Title: Large ribosomal subunit protein uL23 (rplW), Zymomonas mobilis

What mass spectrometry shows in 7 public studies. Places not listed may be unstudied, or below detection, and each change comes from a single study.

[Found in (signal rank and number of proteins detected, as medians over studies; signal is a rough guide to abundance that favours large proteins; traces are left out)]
cultured cells — no. 94 of 1500 (7 studies, 47 to 180)

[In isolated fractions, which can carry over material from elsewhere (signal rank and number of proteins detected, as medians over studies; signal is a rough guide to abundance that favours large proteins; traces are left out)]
cultured cells, culture medium — no. 160 of 1200 (1 study)

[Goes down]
cell pellets of Zymomonas mobilis ZM4 expressing Caulobacter crescentus glycosyl hydrolase GH3; cellobiose-adapted growth vs glucose growth: 1.8x (n=3)
extracellular fraction (culture supernatant) of Zymomonas mobilis ZM4 expressing Caulobacter crescentus glycosyl hydrolase GH3; cellobiose-adapted growth vs glucose growth: 1.8x (n=3)
Zymomonas mobilis ZM4 cells grown in minimal medium with glucose vs Zymomonas mobilis ZM4 cells grown in rich medium with glucose; minimal vs rich medium, anaerobic, growth phase: 1.5x (n=3)
Zymomonas mobilis ZM4 cultures grown anaerobically; 0.8 M ethanol vs untreated minimal medium: 1.5x (n=3)